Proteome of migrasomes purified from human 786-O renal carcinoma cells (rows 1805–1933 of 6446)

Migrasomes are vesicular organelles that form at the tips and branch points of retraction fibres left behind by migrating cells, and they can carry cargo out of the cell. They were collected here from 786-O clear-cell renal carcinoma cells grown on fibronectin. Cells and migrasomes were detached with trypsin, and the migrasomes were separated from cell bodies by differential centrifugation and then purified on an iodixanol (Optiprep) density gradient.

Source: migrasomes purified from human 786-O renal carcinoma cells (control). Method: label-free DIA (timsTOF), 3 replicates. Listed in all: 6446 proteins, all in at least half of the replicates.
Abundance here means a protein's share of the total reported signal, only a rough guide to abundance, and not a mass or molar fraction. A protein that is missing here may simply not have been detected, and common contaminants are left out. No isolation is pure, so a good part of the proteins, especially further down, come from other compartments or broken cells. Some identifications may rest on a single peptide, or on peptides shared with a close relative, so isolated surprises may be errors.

{"Rank": 1805, "Gene name": "CERS2", "Description": "Ceramide synthase 2", "Amount (%)": 0.011, "Annotated in": "endoplasmic reticulum"}
{"Rank": 1806, "Gene name": "MPP1", "Description": "55 kDa erythrocyte membrane protein", "Amount (%)": 0.011, "Annotated in": "cell membrane and cell projection"}
{"Rank": 1807, "Gene name": "MCCC2", "Description": "Methylcrotonoyl-CoA carboxylase beta chain, mitochondrial", "Amount (%)": 0.011, "Annotated in": "mitochondrion"}
{"Rank": 1808, "Gene name": "MRS2", "Description": "Magnesium transporter MRS2 homolog, mitochondrial", "Amount (%)": 0.011, "Annotated in": "mitochondrion"}
{"Rank": 1809, "Gene name": "CPD", "Description": "Carboxypeptidase D", "Amount (%)": 0.011, "Annotated in": "cell membrane"}
{"Rank": 1810, "Gene name": "PLCB3", "Description": "1-phosphatidylinositol 4,5-bisphosphate phosphodiesterase beta-3", "Amount (%)": 0.011, "Annotated in": "cytoplasm and membrane"}
{"Rank": 1811, "Gene name": "APOOL", "Description": "MICOS complex subunit MIC27", "Amount (%)": 0.011, "Annotated in": "mitochondrion"}
{"Rank": 1812, "Gene name": "HBS1L", "Description": "HBS1-like protein", "Amount (%)": 0.011, "Annotated in": "cytoplasm"}
{"Rank": 1813, "Gene name": "TOMM5", "Description": "Mitochondrial import receptor subunit TOM5 homolog", "Amount (%)": 0.011, "Annotated in": "mitochondrion"}
{"Rank": 1814, "Gene name": "TNC", "Description": "Tenascin", "Amount (%)": 0.011, "Annotated in": "secreted and extracellular space"}
{"Rank": 1815, "Gene name": "PTPMT1", "Description": "Phosphatidylglycerophosphatase and protein-tyrosine phosphatase 1", "Amount (%)": 0.011, "Annotated in": "mitochondrion"}
{"Rank": 1816, "Gene name": "PARD6G", "Description": "Partitioning defective 6 homolog gamma", "Amount (%)": 0.011, "Annotated in": "cytoplasm and cell membrane"}
{"Rank": 1817, "Gene name": "PROSER2", "Description": "Proline and serine-rich protein 2", "Amount (%)": 0.011, "Annotated in": ""}
{"Rank": 1818, "Gene name": "ACAP2", "Description": "Arf-GAP with coiled-coil, ANK repeat and PH domain-containing protein 2", "Amount (%)": 0.011, "Annotated in": "cell membrane and endosome membrane"}
{"Rank": 1819, "Gene name": "NIPSNAP2", "Description": "Protein NipSnap homolog 2", "Amount (%)": 0.011, "Annotated in": "mitochondrion"}
{"Rank": 1820, "Gene name": "PSMD4", "Description": "26S proteasome non-ATPase regulatory subunit 4", "Amount (%)": 0.011, "Annotated in": ""}
{"Rank": 1821, "Gene name": "CHURC1", "Description": "Protein Churchill", "Amount (%)": 0.011, "Annotated in": ""}
{"Rank": 1822, "Gene name": "IGFBP7", "Description": "Insulin-like growth factor-binding protein 7", "Amount (%)": 0.011, "Annotated in": "secreted"}
{"Rank": 1823, "Gene name": "COA1", "Description": "Cytochrome c oxidase assembly factor 1 homolog", "Amount (%)": 0.011, "Annotated in": "mitochondrion"}
{"Rank": 1824, "Gene name": "COPS3", "Description": "COP9 signalosome complex subunit 3", "Amount (%)": 0.011, "Annotated in": "cytoplasm and nucleus"}
{"Rank": 1825, "Gene name": "CCN1", "Description": "CCN family member 1", "Amount (%)": 0.011, "Annotated in": "secreted"}
{"Rank": 1826, "Gene name": "MYG1", "Description": "MYG1 exonuclease", "Amount (%)": 0.011, "Annotated in": "nucleus and nucleoplasm"}
{"Rank": 1827, "Gene name": "ANP32E", "Description": "Acidic leucine-rich nuclear phosphoprotein 32 family member E", "Amount (%)": 0.011, "Annotated in": "cytoplasm and nucleus"}
{"Rank": 1828, "Gene name": "TCIRG1", "Description": "V-type proton ATPase 116 kDa subunit a 3", "Amount (%)": 0.011, "Annotated in": "membrane"}
{"Rank": 1829, "Gene name": "UQCR10", "Description": "Cytochrome b-c1 complex subunit 9", "Amount (%)": 0.011, "Annotated in": "mitochondrion"}
{"Rank": 1830, "Gene name": "ADAM15", "Description": "Disintegrin and metalloproteinase domain-containing protein 15", "Amount (%)": 0.011, "Annotated in": "endomembrane system and cell junction"}
{"Rank": 1831, "Gene name": "COA7", "Description": "Cytochrome c oxidase assembly factor 7", "Amount (%)": 0.011, "Annotated in": "mitochondrion"}
{"Rank": 1832, "Gene name": "AGK", "Description": "Acylglycerol kinase, mitochondrial", "Amount (%)": 0.011, "Annotated in": "mitochondrion"}
{"Rank": 1833, "Gene name": "SAAL1", "Description": "Protein SAAL1", "Amount (%)": 0.011, "Annotated in": "nucleus"}
{"Rank": 1834, "Gene name": "WLS", "Description": "Protein wntless homolog", "Amount (%)": 0.011, "Annotated in": "Golgi and cytoplasmic vesicle membrane"}
{"Rank": 1835, "Gene name": "DHX36", "Description": "ATP-dependent DNA/RNA helicase DHX36", "Amount (%)": 0.011, "Annotated in": "nucleus and cytoplasm"}
{"Rank": 1836, "Gene name": "PCYOX1L", "Description": "Prenylcysteine oxidase 1-like", "Amount (%)": 0.011, "Annotated in": "secreted"}
{"Rank": 1837, "Gene name": "EIF1AX", "Description": "Eukaryotic translation initiation factor 1A, X-chromosomal", "Amount (%)": 0.011, "Annotated in": "cytoplasm"}
{"Rank": 1838, "Gene name": "AASS", "Description": "Alpha-aminoadipic semialdehyde synthase, mitochondrial", "Amount (%)": 0.011, "Annotated in": "mitochondrion"}
{"Rank": 1839, "Gene name": "FNBP1L", "Description": "Formin-binding protein 1-like", "Amount (%)": 0.011, "Annotated in": "cytoplasm and cytoskeleton"}
{"Rank": 1840, "Gene name": "MRPL42", "Description": "Large ribosomal subunit protein mL42", "Amount (%)": 0.011, "Annotated in": "mitochondrion"}
{"Rank": 1841, "Gene name": "RHOT2", "Description": "Mitochondrial Rho GTPase 2", "Amount (%)": 0.011, "Annotated in": "mitochondrion"}
{"Rank": 1842, "Gene name": "PHACTR4", "Description": "Phosphatase and actin regulator 4", "Amount (%)": 0.011, "Annotated in": "cytoplasm and cell projection"}
{"Rank": 1843, "Gene name": "COL6A2", "Description": "Collagen alpha-2(VI) chain", "Amount (%)": 0.011, "Annotated in": "secreted and extracellular space"}
{"Rank": 1844, "Gene name": "SNRPA", "Description": "U1 small nuclear ribonucleoprotein A", "Amount (%)": 0.011, "Annotated in": "nucleus"}
{"Rank": 1845, "Gene name": "GPSM3", "Description": "G-protein-signaling modulator 3", "Amount (%)": 0.011, "Annotated in": "cytoplasm"}
{"Rank": 1846, "Gene name": "TTLL12", "Description": "Tubulin--tyrosine ligase-like protein 12", "Amount (%)": 0.011, "Annotated in": "cytoplasm and midbody"}
{"Rank": 1847, "Gene name": "PLK1", "Description": "Serine/threonine-protein kinase PLK1", "Amount (%)": 0.011, "Annotated in": "nucleus and chromosome"}
{"Rank": 1848, "Gene name": "AIP", "Description": "AH receptor-interacting protein", "Amount (%)": 0.011, "Annotated in": "cytoplasm"}
{"Rank": 1849, "Gene name": "GNL1", "Description": "Guanine nucleotide-binding protein-like 1", "Amount (%)": 0.011, "Annotated in": ""}
{"Rank": 1850, "Gene name": "NGRN", "Description": "Neugrin", "Amount (%)": 0.011, "Annotated in": "nucleus and secreted"}
{"Rank": 1851, "Gene name": "DUSP3", "Description": "Dual specificity protein phosphatase 3", "Amount (%)": 0.011, "Annotated in": "nucleus and cytoplasm"}
{"Rank": 1852, "Gene name": "ALDH6A1", "Description": "Methylmalonate-semialdehyde/malonate-semialdehyde dehydrogenase [acylating], mitochondrial", "Amount (%)": 0.01, "Annotated in": "mitochondrion"}
{"Rank": 1853, "Gene name": "COPZ1", "Description": "Coatomer subunit zeta-1", "Amount (%)": 0.01, "Annotated in": "cytoplasm and Golgi"}
{"Rank": 1854, "Gene name": "BCKDK", "Description": "Branched-chain alpha-ketoacid dehydrogenase kinase", "Amount (%)": 0.01, "Annotated in": "mitochondrion"}
{"Rank": 1855, "Gene name": "SRGAP2", "Description": "SLIT-ROBO Rho GTPase-activating protein 2", "Amount (%)": 0.01, "Annotated in": "cell membrane and cell projection"}
{"Rank": 1856, "Gene name": "BUB3", "Description": "Mitotic checkpoint protein BUB3", "Amount (%)": 0.01, "Annotated in": "nucleus and chromosome"}
{"Rank": 1857, "Gene name": "MACF1", "Description": "Microtubule-actin cross-linking factor 1, isoforms 1/2/3/4/5", "Amount (%)": 0.01, "Annotated in": "cytoplasm and cytoskeleton"}
{"Rank": 1858, "Gene name": "MAPRE2", "Description": "Microtubule-associated protein RP/EB family member 2", "Amount (%)": 0.01, "Annotated in": "cytoplasm and cytoskeleton"}
{"Rank": 1859, "Gene name": "TRIM33", "Description": "E3 ubiquitin-protein ligase TRIM33", "Amount (%)": 0.01, "Annotated in": "nucleus"}
{"Rank": 1860, "Gene name": "CPPED1", "Description": "Serine/threonine-protein phosphatase CPPED1", "Amount (%)": 0.01, "Annotated in": "cytoplasm"}
{"Rank": 1861, "Gene name": "TBC1D10B", "Description": "TBC1 domain family member 10B", "Amount (%)": 0.01, "Annotated in": "cytoplasm and cell membrane"}
{"Rank": 1862, "Gene name": "RAB11FIP1", "Description": "Rab11 family-interacting protein 1", "Amount (%)": 0.01, "Annotated in": "recycling endosome and cytoplasmic vesicle"}
{"Rank": 1863, "Gene name": "NFS1", "Description": "Cysteine desulfurase", "Amount (%)": 0.01, "Annotated in": "mitochondrion and cytoplasm"}
{"Rank": 1864, "Gene name": "NOSTRIN", "Description": "Nostrin", "Amount (%)": 0.01, "Annotated in": "cell membrane and cytoplasmic vesicle"}
{"Rank": 1865, "Gene name": "SEC24C", "Description": "Protein transport protein Sec24C", "Amount (%)": 0.01, "Annotated in": "cytoplasmic vesicle and copii-coated vesicle membrane"}
{"Rank": 1866, "Gene name": "GPX4", "Description": "Phospholipid hydroperoxide glutathione peroxidase GPX4", "Amount (%)": 0.01, "Annotated in": "mitochondrion and cytoplasm"}
{"Rank": 1867, "Gene name": "KPNA1", "Description": "Importin subunit alpha-5", "Amount (%)": 0.01, "Annotated in": "cytoplasm and nucleus"}
{"Rank": 1868, "Gene name": "RELL1", "Description": "RELT-like protein 1", "Amount (%)": 0.01, "Annotated in": "cell membrane"}
{"Rank": 1869, "Gene name": "PCNP", "Description": "PEST proteolytic signal-containing nuclear protein", "Amount (%)": 0.01, "Annotated in": "nucleus"}
{"Rank": 1870, "Gene name": "POGLUT2", "Description": "Protein O-glucosyltransferase 2", "Amount (%)": 0.01, "Annotated in": "endoplasmic reticulum"}
{"Rank": 1871, "Gene name": "SWAP70", "Description": "Switch-associated protein 70", "Amount (%)": 0.01, "Annotated in": "cytoplasm and cell membrane"}
{"Rank": 1872, "Gene name": "DDX17", "Description": "Probable ATP-dependent RNA helicase DDX17", "Amount (%)": 0.01, "Annotated in": "nucleus and nucleolus"}
{"Rank": 1873, "Gene name": "LTA4H", "Description": "Leukotriene A-4 hydrolase", "Amount (%)": 0.01, "Annotated in": "cytoplasm"}
{"Rank": 1874, "Gene name": "MYO1D", "Description": "Unconventional myosin-Id", "Amount (%)": 0.01, "Annotated in": "cytoplasm and perikaryon"}
{"Rank": 1875, "Gene name": "GOSR2", "Description": "Golgi SNAP receptor complex member 2", "Amount (%)": 0.01, "Annotated in": "Golgi and endoplasmic reticulum"}
{"Rank": 1876, "Gene name": "CLCC1", "Description": "Chloride channel CLIC-like protein 1", "Amount (%)": 0.01, "Annotated in": "endoplasmic reticulum"}
{"Rank": 1877, "Gene name": "NCDN", "Description": "Neurochondrin", "Amount (%)": 0.01, "Annotated in": "cytoplasm and cytosol"}
{"Rank": 1878, "Gene name": "PSMA6", "Description": "Proteasome subunit alpha type-6", "Amount (%)": 0.01, "Annotated in": "cytoplasm and nucleus"}
{"Rank": 1879, "Gene name": "RALGPS2", "Description": "Ras-specific guanine nucleotide-releasing factor RalGPS2", "Amount (%)": 0.01, "Annotated in": "cytoplasm and cell membrane"}
{"Rank": 1880, "Gene name": "GMPS", "Description": "GMP synthase [glutamine-hydrolyzing]", "Amount (%)": 0.01, "Annotated in": "cytoplasm and cytosol"}
{"Rank": 1881, "Gene name": "PDE10A", "Description": "cAMP and cAMP-inhibited cGMP 3',5'-cyclic phosphodiesterase 10A", "Amount (%)": 0.01, "Annotated in": "cytoplasm and cytosol"}
{"Rank": 1882, "Gene name": "JPT2", "Description": "Jupiter microtubule associated homolog 2", "Amount (%)": 0.01, "Annotated in": "cytoplasm and nucleus"}
{"Rank": 1883, "Gene name": "XPNPEP1", "Description": "Xaa-Pro aminopeptidase 1", "Amount (%)": 0.01, "Annotated in": "cytoplasm and cytosol"}
{"Rank": 1884, "Gene name": "NAE1", "Description": "NEDD8-activating enzyme E1 regulatory subunit", "Amount (%)": 0.01, "Annotated in": "cell membrane"}
{"Rank": 1885, "Gene name": "UCHL3", "Description": "Ubiquitin carboxyl-terminal hydrolase isozyme L3", "Amount (%)": 0.01, "Annotated in": "cytoplasm"}
{"Rank": 1886, "Gene name": "MALT1", "Description": "Mucosa-associated lymphoid tissue lymphoma translocation protein 1", "Amount (%)": 0.01, "Annotated in": "cytoplasm and perinuclear region"}
{"Rank": 1887, "Gene name": "CHMP3", "Description": "Charged multivesicular body protein 3", "Amount (%)": 0.01, "Annotated in": "cytoplasm and cytosol"}
{"Rank": 1888, "Gene name": "SERPINB6", "Description": "Serpin B6", "Amount (%)": 0.01, "Annotated in": "cytoplasm"}
{"Rank": 1889, "Gene name": "DRG1", "Description": "Developmentally-regulated GTP-binding protein 1", "Amount (%)": 0.01, "Annotated in": "nucleus and cytoplasm"}
{"Rank": 1890, "Gene name": "TXNL1", "Description": "Thioredoxin-like protein 1", "Amount (%)": 0.01, "Annotated in": "cytoplasm and nucleus"}
{"Rank": 1891, "Gene name": "MRPS31", "Description": "Small ribosomal subunit protein mS31", "Amount (%)": 0.01, "Annotated in": "mitochondrion"}
{"Rank": 1892, "Gene name": "CDC42BPA", "Description": "Serine/threonine-protein kinase MRCK alpha", "Amount (%)": 0.01, "Annotated in": "cytoplasm and cell projection"}
{"Rank": 1893, "Gene name": "AK3", "Description": "GTP:AMP phosphotransferase AK3, mitochondrial", "Amount (%)": 0.01, "Annotated in": "mitochondrion"}
{"Rank": 1894, "Gene name": "PHLDA1", "Description": "Pleckstrin homology-like domain family A member 1", "Amount (%)": 0.01, "Annotated in": "cytoplasm and cytoplasmic vesicle"}
{"Rank": 1895, "Gene name": "FBXL2", "Description": "F-box/LRR-repeat protein 2", "Amount (%)": 0.01, "Annotated in": "membrane"}
{"Rank": 1896, "Gene name": "MBNL1", "Description": "Muscleblind-like protein 1", "Amount (%)": 0.01, "Annotated in": "nucleus and cytoplasm"}
{"Rank": 1897, "Gene name": "DNAJC11", "Description": "DnaJ homolog subfamily C member 11", "Amount (%)": 0.01, "Annotated in": "mitochondrion"}
{"Rank": 1898, "Gene name": "PRKD2", "Description": "Serine/threonine-protein kinase D2", "Amount (%)": 0.01, "Annotated in": "cytoplasm and cell membrane"}
{"Rank": 1899, "Gene name": "BZW2", "Description": "eIF5-mimic protein 1", "Amount (%)": 0.01, "Annotated in": "cytoplasm"}
{"Rank": 1900, "Gene name": "MTERF3", "Description": "Transcription termination factor 3, mitochondrial", "Amount (%)": 0.01, "Annotated in": "mitochondrion"}
{"Rank": 1901, "Gene name": "PPP1R12A", "Description": "Protein phosphatase 1 regulatory subunit 12A", "Amount (%)": 0.01, "Annotated in": "cytoplasm and cytoskeleton"}
{"Rank": 1902, "Gene name": "SOAT1", "Description": "Sterol O-acyltransferase 1", "Amount (%)": 0.01, "Annotated in": "endoplasmic reticulum"}
{"Rank": 1903, "Gene name": "NT5C2", "Description": "Cytosolic purine 5'-nucleotidase", "Amount (%)": 0.0099, "Annotated in": "cytoplasm and cytosol"}
{"Rank": 1904, "Gene name": "ARFGAP1", "Description": "ADP-ribosylation factor GTPase-activating protein 1", "Amount (%)": 0.0099, "Annotated in": "cytoplasm and Golgi"}
{"Rank": 1905, "Gene name": "FARSB", "Description": "Phenylalanine--tRNA ligase beta subunit", "Amount (%)": 0.0099, "Annotated in": "cytoplasm"}
{"Rank": 1906, "Gene name": "NCOA4", "Description": "Nuclear receptor coactivator 4", "Amount (%)": 0.0099, "Annotated in": "cytoplasmic vesicle and autophagosome"}
{"Rank": 1907, "Gene name": "LIMD2", "Description": "LIM domain-containing protein 2", "Amount (%)": 0.0099, "Annotated in": "cytoplasm and nucleus"}
{"Rank": 1908, "Gene name": "NPEPPS", "Description": "Puromycin-sensitive aminopeptidase", "Amount (%)": 0.0099, "Annotated in": "cytoplasm and cytosol"}
{"Rank": 1909, "Gene name": "EIF3H", "Description": "Eukaryotic translation initiation factor 3 subunit H", "Amount (%)": 0.0099, "Annotated in": "cytoplasm"}
{"Rank": 1910, "Gene name": "GLTP", "Description": "Glycolipid transfer protein", "Amount (%)": 0.0098, "Annotated in": "cytoplasm"}
{"Rank": 1911, "Gene name": "RBM14", "Description": "RNA-binding protein 14", "Amount (%)": 0.0098, "Annotated in": "nucleus and nucleolus"}
{"Rank": 1912, "Gene name": "PSMD12", "Description": "26S proteasome non-ATPase regulatory subunit 12", "Amount (%)": 0.0098, "Annotated in": ""}
{"Rank": 1913, "Gene name": "PIP4K2A", "Description": "Phosphatidylinositol 5-phosphate 4-kinase type-2 alpha", "Amount (%)": 0.0098, "Annotated in": "cell membrane and nucleus"}
{"Rank": 1914, "Gene name": "P3H2", "Description": "Prolyl 3-hydroxylase 2", "Amount (%)": 0.0098, "Annotated in": "endoplasmic reticulum and sarcoplasmic reticulum"}
{"Rank": 1915, "Gene name": "SARS1", "Description": "Serine--tRNA ligase, cytoplasmic", "Amount (%)": 0.0098, "Annotated in": "cytoplasm and nucleus"}
{"Rank": 1916, "Gene name": "PPIH", "Description": "Peptidyl-prolyl cis-trans isomerase H", "Amount (%)": 0.0098, "Annotated in": "nucleus and cytoplasm"}
{"Rank": 1917, "Gene name": "RAB3GAP1", "Description": "Rab3 GTPase-activating protein catalytic subunit", "Amount (%)": 0.0098, "Annotated in": "cytoplasm and endoplasmic reticulum"}
{"Rank": 1918, "Gene name": "SLC35F2", "Description": "Solute carrier family 35 member F2", "Amount (%)": 0.0098, "Annotated in": "membrane"}
{"Rank": 1919, "Gene name": "RAB5A", "Description": "Ras-related protein Rab-5A", "Amount (%)": 0.0098, "Annotated in": "cell membrane and early endosome membrane"}
{"Rank": 1920, "Gene name": "MTG1", "Description": "Mitochondrial ribosome-associated GTPase 1", "Amount (%)": 0.0098, "Annotated in": "mitochondrion"}
{"Rank": 1921, "Gene name": "H1-5", "Description": "Histone H1.5", "Amount (%)": 0.0098, "Annotated in": "nucleus and chromosome"}
{"Rank": 1922, "Gene name": "KRAS", "Description": "GTPase KRas", "Amount (%)": 0.0098, "Annotated in": "cell membrane and endomembrane system"}
{"Rank": 1923, "Gene name": "L2HGDH", "Description": "L-2-hydroxyglutarate dehydrogenase, mitochondrial", "Amount (%)": 0.0098, "Annotated in": "mitochondrion"}
{"Rank": 1924, "Gene name": "RPA1", "Description": "Replication protein A 70 kDa DNA-binding subunit", "Amount (%)": 0.0098, "Annotated in": "nucleus and pml body"}
{"Rank": 1925, "Gene name": "APBB1IP", "Description": "Amyloid beta A4 precursor protein-binding family B member 1-interacting protein", "Amount (%)": 0.0098, "Annotated in": "cell membrane and cell projection"}
{"Rank": 1926, "Gene name": "DNAJC19", "Description": "Mitochondrial import inner membrane translocase subunit TIM14", "Amount (%)": 0.0097, "Annotated in": "mitochondrion"}
{"Rank": 1927, "Gene name": "SEC63", "Description": "Translocation protein SEC63 homolog", "Amount (%)": 0.0097, "Annotated in": "endoplasmic reticulum"}
{"Rank": 1928, "Gene name": "ITGA6", "Description": "Integrin alpha-6", "Amount (%)": 0.0097, "Annotated in": "cell membrane"}
{"Rank": 1929, "Gene name": "ABHD11", "Description": "sn-1-specific diacylglycerol lipase ABHD11", "Amount (%)": 0.0097, "Annotated in": "mitochondrion"}
{"Rank": 1930, "Gene name": "PDK1", "Description": "[Pyruvate dehydrogenase (acetyl-transferring)] kinase isozyme 1, mitochondrial", "Amount (%)": 0.0097, "Annotated in": "mitochondrion"}
{"Rank": 1931, "Gene name": "PRKAG1", "Description": "5'-AMP-activated protein kinase subunit gamma-1", "Amount (%)": 0.0097, "Annotated in": ""}
{"Rank": 1932, "Gene name": "AGPAT2", "Description": "1-acyl-sn-glycerol-3-phosphate acyltransferase beta", "Amount (%)": 0.0097, "Annotated in": "endoplasmic reticulum"}
{"Rank": 1933, "Gene name": "ACOT8", "Description": "Acyl-coenzyme A thioesterase 8", "Amount (%)": 0.0097, "Annotated in": "peroxisome"}